# Lmcd1 – LIM and cysteine-rich domains protein 1, Mus musculus [Q8VEE1]

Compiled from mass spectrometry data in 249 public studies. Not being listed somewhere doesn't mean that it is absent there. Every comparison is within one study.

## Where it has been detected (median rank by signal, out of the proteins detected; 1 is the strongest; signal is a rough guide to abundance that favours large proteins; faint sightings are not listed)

* mesangial cells — rank 130 of 3500 (1 study)
* aorta — rank 180 of 2800 (6 studies, 110 to 370)
* muscle-tendon junction — rank 200 of 3400 (1 study)
* flexor digitorum brevis muscle — rank 150 of 1700 (1 study)
* glomeruli — rank 360 of 9700 (1 study)
* soleus muscle — rank 220 of 3500 (8 studies, middle half 180 to 270)
* aortic arch — rank 180 of 1900 (2 studies, 170 to 180)
* thoracic aorta — rank 290 of 4400 (2 studies, 160 to 430)
* kidney glomerulus — rank 420 of 8800 (1 study)
* glomerular endothelial cells — rank 290 of 4000 (1 study)
* aortic root — rank 230 of 2400 (1 study)
* diaphragm — rank 400 of 6100 (1 study)
* extensor digitorum longus muscle — rank 330 of 3400 (2 studies, 260 to 400)
* superior mesenteric artery — rank 300 of 2400 (1 study)
* muscle — rank 400 of 3500 (3 studies, 370 to 400)
* skeletal muscle — rank 440 of 3200 (17 studies, middle half 300 to 530)
* gastrocnemius muscle — rank 460 of 3100 (6 studies, 310 to 1000)
* reprogrammed hepatocytes — rank 570 of 3800 (1 study)
* tibialis anterior muscle — rank 480 of 1900 (4 studies, 260 to 640)
* glomerulus — rank 740 of 4200 (5 studies, 220 to 1500)
* quadriceps muscle — rank 690 of 3100 (3 studies, 230 to 790)
* triceps brachii muscle — rank 580 of 2000 (1 study)
* tendon — rank 840 of 3000 (2 studies, 580 to 1100)
* pericytes — rank 1100 of 5000 (1 study)
* rectus femoris muscle — rank 870 of 2700 (1 study)
* small mesenteric artery — rank 580 of 1100 (1 study)
* blood plasma — rank 870 of 2400 (1 study)
* cortical astrocytes — rank 1500 of 6500 (1 study)
* heart left ventricle — rank 1300 of 4600 (4 studies, 870 to 1500)
* left ventricle — rank 1300 of 4800 (5 studies, 900 to 1600)
* lung — rank 1500 of 5700 (18 studies, middle half 1200 to 2200)
* middle cerebral artery — rank 640 of 1100 (1 study)
* right ventricle — rank 1400 of 4900 (3 studies, 920 to 1600)
* fibroblasts — rank 1800 of 7900 (1 study)
* heart — rank 1300 of 3800 (30 studies, middle half 990 to 1600)
* cardiomyocytes — rank 1300 of 3900 (2 studies)
* skeletal muscle fibers — rank 890 of 1700 (2 studies, 600 to 1200)
* podocytes — rank 1300 of 3500 (1 study)
* spleen — rank 1900 of 7000 (10 studies, middle half 1400 to 2500)
* circle of Willis — rank 1400 of 4000 (1 study)
* back skin — rank 1400 of 3600 (1 study)
* ovary — rank 1900 of 6900 (2 studies, 1300 to 2500)
* left atrium — rank 1700 of 5300 (2 studies, 1600 to 1800)
* cardiac outflow tract — rank 1900 of 6200 (1 study)
* calvarial osteoblasts — rank 1700 of 4800 (1 study)
* paw skin — rank 2000 of 6900 (2 studies, 1400 to 2600)
* right atrium — rank 1800 of 5500 (2 studies, 1300 to 2300)
* liver sinusoidal endothelial cells — rank 2000 of 6500 (1 study)
* heart infarct border zone — rank 1400 of 2900 (1 study)
* forepaw — rank 1700 of 3500 (1 study)
* adipose tissue — rank 2400 of 6500 (1 study)
* subcutaneous adipose tissue — rank 2400 of 6200 (2 studies, 2200 to 2600)
* peripheral nerve — rank 1700 of 2900 (1 study)
* prostate — rank 1800 of 3100 (2 studies, 1700 to 1800)
* AML12 cells — rank 2400 of 5600 (2 studies, 1400 to 3400)
* visceral adipose tissue — rank 2600 of 6300 (2 studies, 1900 to 3200)
* epididymal white adipose tissue — rank 2400 of 5500 (4 studies, 2000 to 3100)
* kidney — rank 2500 of 5900 (17 studies, middle half 2000 to 2900)
* sciatic nerve — rank 2700 of 6400 (5 studies, 1800 to 4500)
* gonadal white adipocytes — rank 3000 of 7600 (1 study)
* Hepa 1-6 cells — rank 3000 of 7800 (1 study)
* brown adipose tissue — rank 2800 of 6000 (5 studies, 2400 to 3700)
* small intestine — rank 2800 of 6000 (2 studies, 2000 to 3500)
* astrocytes — rank 3000 of 6800 (2 studies, 2600 to 3500)
* embryonic fibroblasts — rank 3300 of 7700 (7 studies, 2600 to 4400)
* cortex — rank 3100 of 6700 (1 study)
* lung fibroblasts — rank 3300 of 7100 (1 study)
* nucleus pulposus — rank 2600 of 4300 (1 study)
* granulosa cells — rank 2200 of 3200 (1 study)
* stomach — rank 3500 of 7700 (3 studies, 2900 to 3700)
* gonadal adipose tissue — rank 3200 of 6400 (1 study)
* brain endothelial cells — rank 3000 of 5500 (3 studies, 1800 to 3200)
* hippocampus — rank 3000 of 4900 (6 studies, 2100 to 4400)
* neuroblastoma tumor — rank 3900 of 8200 (2 studies, 2200 to 5500)
* lung tumor — rank 3000 of 5000 (2 studies, 2300 to 3800)
* subcutaneous white adipose tissue — rank 3400 of 6100 (3 studies, 3000 to 3400)
* striatum — rank 3600 of 7000 (2 studies, 3500 to 3700)
* forebrain — rank 3800 of 7600 (1 study)
* cerebral cortex — rank 3600 of 6700 (4 studies, 2400 to 4300)
* colon — rank 4000 of 8200 (4 studies, 1100 to 4800)
* primary neurons — rank 4300 of 9200 (1 study)
* spinal cord — rank 3700 of 6900 (1 study)
* liver — rank 3400 of 5600 (5 studies, 2000 to 5200)
* cortical neurons (Mus musculus with West Nile virus) — rank 3100 of 4800 (1 study)
* prefrontal cortex — rank 3500 of 5600 (4 studies, 3300 to 3800)
* intestine — rank 4100 of 7600 (3 studies, 2800 to 4600)
* frontal cortex — rank 3400 of 5400 (2 studies, 2300 to 4600)
* cortical neurons — rank 3700 of 6200 (4 studies, 2000 to 4900)
* spinal cord neural stem cells — rank 3500 of 5400 (1 study)
* embryo head — rank 4100 of 7400 (1 study)
* pancreatic islets — rank 4500 of 8400 (3 studies, 2100 to 5000)
* dorsal root ganglion — rank 4600 of 8800 (2 studies, 4400 to 4800)
* brain — rank 4100 of 6900 (11 studies, middle half 2600 to 4700)
* bone marrow — rank 4400 of 7600 (2 studies, 3200 to 5600)
* kidney tubules — rank 3900 of 6100 (2 studies, 3600 to 4300)
* pancreatic epithelial cells — rank 3700 of 5400 (1 study)
* pancreas — rank 4400 of 7400 (2 studies, 4200 to 4700)
* muscle stem cells — rank 4000 of 5900 (2 studies, 3400 to 4700)
* testis — rank 4900 of 8400 (3 studies, 3100 to 5400)
* thymus — rank 4800 of 7900 (2 studies, 4300 to 5200)
* NSC-34 cells — rank 4400 of 6300 (1 study)
* cerebellum — rank 4700 of 6800 (2 studies, 4400 to 4900)
* bone marrow-derived macrophages — rank 5000 of 7800 (1 study)
* C2C12 cells — rank 5000 of 7200 (1 study)
* anterior presomitic mesoderm — rank 5200 of 7800 (1 study)
* posterior presomitic mesoderm — rank 5200 of 7800 (1 study)
* somites — rank 5400 of 7800 (1 study)

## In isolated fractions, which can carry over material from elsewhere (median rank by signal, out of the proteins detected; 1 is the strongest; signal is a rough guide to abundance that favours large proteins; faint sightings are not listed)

* gastrocnemius muscle, soluble fraction — rank 320 of 4300 (1 study)
* skeletal muscle, soluble fraction — rank 330 of 3100 (1 study)
* skeletal muscle, cytosol — rank 270 of 1500 (1 study)
* urinary bladder, integral membranes — rank 460 of 1800 (1 study)
* primary myoblasts, cytoplasm — rank 900 of 3800 (1 study)
* brain microvessels, microvascular fragments — rank 1400 of 9100 (1 study)

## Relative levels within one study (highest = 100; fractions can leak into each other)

* right ventricle 100, left ventricle 100, left atrium 29, right atrium 19
* mesangial cells 100, glomerular endothelial cells 45, podocytes 10
* skeletal muscle 100, muscle-tendon junction 89, tendon 16
* kidney 100, brain 93, liver 48
* skeletal muscle 100, heart 64, spleen 60, lung 25, down to brain 8
* paw skin 100, sciatic nerve 48, dorsal spinal cord 17, dorsal root ganglion 17
* fractions of neural stem cells: cytosol 100, whole 63, nucleus 24

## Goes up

* smooth muscle Srf knockout vs Cre-negative control — whole aorta of Srf-floxed mice treated with tamoxifen — 1.5-fold (n=6)
* voluntary wheel running vs sedentary, male mice at ZT4 — biceps femoris muscle of young mice — 1.9-fold (n=3)
* voluntary wheel running vs sedentary, female mice at ZT4 — biceps femoris muscle of young mice — 1.5-fold (n=3)
* voluntary wheel running vs sedentary, female mice at ZT16 — biceps femoris muscle of young mice — 1.7-fold (n=3)
* Hpb infection (day 14) vs naive, in mast cell ST2 cKO mice — duodenum of adult MCPT5Cre x ST2f/f mast cell ST2 conditional knockout mice — 1.6-fold (n=4)
* Elp3 knockout vs control, both with 50 nM rapamycin — mouse EPP2 pancreatic cancer cells with doxycycline-induced Cas9 — 2.2-fold (n=5)
* 50 nM rapamycin (40 h) vs DMSO in Ctu1 knockout cells — mouse EPP2 pancreatic cancer cells with doxycycline-induced Cas9 — 1.6-fold (n=5)
* COX10 knockout vs wild type — gastrocnemius muscle of adult male mice — 2-fold (n=3)
* Bud23 knockout (Mck-Cre) vs Cre-negative littermate control — hearts of 26-day-old Bud23 fl/fl mice — 2.5-fold (n=3)
* TGFB1 vs untreated, in wild-type hepatocytes — conditioned medium (secretome) of cultured wild-type mouse hepatocytes — 2.4-fold (n=4)
* Lrrc58 siRNA B vs scramble siRNA — primary hepatocytes isolated from mouse liver, cultured — 1.7-fold (n=5)
* high-fat diet-induced obesity vs chow-fed control — inguinal white adipose tissue of adult male C57BL/6J mice — 1.9-fold (n=5)
* beta-cell Vps41 knockout vs floxed control — pancreatic islets of female mice — 2.5-fold (n=3)
* treated vs untreated — proximal colon of mice — 2.1-fold (n=8)
* homozygous R349P desmin knock-in vs wild type, type I fibers — laser-microdissected type I fibers of soleus and tibialis anterior muscle from mice — quantified only in HOM type I (n=3)

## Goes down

* high-fat diet vs normal chow diet — aorta arch of adult male Ldlr-/- mice — 1.7-fold (n=5)
* angiotensin II infusion vs saline — aorta segments of adult male Apoe-/- mice — 3.1-fold (n=48)
* angiotensin II infusion vs saline — aorta segments of adult male Ldlr-/- mice — 2.2-fold (n=48)
* high-fat diet vs regular chow diet, 6 months — aorta of Ldlr-deficient mice — 2-fold (n=4)
* LmnaG609G/G609G progeria (Mmp13+/+) vs wild type — aortic arch of 10-week-old mice (formalin-fixed, paraffin-embedded) — 1.6-fold (n=5)
* geriatric vs young, both with control GFP adenovirus — muscle stem cells from geriatric mice, cultured for 72 h vs muscle stem cells from young mice, cultured for 72 h — quantified only in young GFP (n=3)
* lanifibranor (30 mg/kg, 21 days) vs vehicle — liver of female Lal-/- (lysosomal acid lipase-deficient) mice — 2-fold (n=4)
* Psmb7 knockout vs ROSA control knockout, untreated — RAW264.7-Dox-Cas9 mouse macrophage cells with Cas9 induced by doxycycline — 1.8-fold (n=3)

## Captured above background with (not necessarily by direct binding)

* astrocyte TurboID pull-down vs tdTomato control pull-down, both PBS-injected — streptavidin pull-downs of biotinylated proteins from cortex of adult mice with astrocyte-specific AAV expression — 11-fold (n=3)
* astrocyte TurboID pull-down vs tdTomato control pull-down, both LPS-injected — streptavidin pull-downs of biotinylated proteins from cortex of adult mice with astrocyte-specific AAV expression — 34-fold (n=3)
* C15-TurboID proximity labeling vs 802-TurboID control — streptavidin pull-downs from mouse cells expressing ectromelia virus C15 protein constructs — quantified only in Turbo-C15 (n=5)
* titin-BioID knock-in vs wild type — streptavidin pull-downs from quadriceps muscle of adult mice — 6.9-fold (n=3)
* Anxa1-Cre APEX2 pull-down vs Cre-negative control, Lrrk2 G2019S vehicle — streptavidin pull-downs of APEX2-biotinylated proteins from the striatum of adult mice with Anxa1-Cre-targeted dopamine axons — quantified only in G2019S vehicle (n=3)

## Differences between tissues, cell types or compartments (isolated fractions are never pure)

* kidney vs liver, ZT4 — Mus musculus nuclear extract — quantified only in Kidney ZT4 (n=3)
* kidney vs liver, ZT10 — Mus musculus nuclear extract — 2.3-fold higher (n=3)
* left atrium vs left ventricle — heart tissue of mice — 3.4-fold lower (n=3)
* liver vs brain — Mus musculus — 1.9-fold lower (n=2)
* lung vs liver, ZT10 — Mus musculus nuclear extract — 3.3-fold higher (n=3)
* mesangial cells vs endothelial cells — Mus musculus — 2.3-fold higher (n=5)
* nucleus vs cytosol — mouse neural stem cells — 4.2-fold lower (n=4)
* podocytes vs endothelial cells — Mus musculus — 4.6-fold lower (n=5)
* right atrium vs right ventricle — heart tissue of mice — 5.3-fold lower (n=3)
* tendon vs central muscle — soleus muscle of mice, dissected into parts — 5.3-fold lower (n=4)
* tendon vs muscle-tendon junction — soleus muscle of mice, dissected into parts — 6-fold lower (n=4)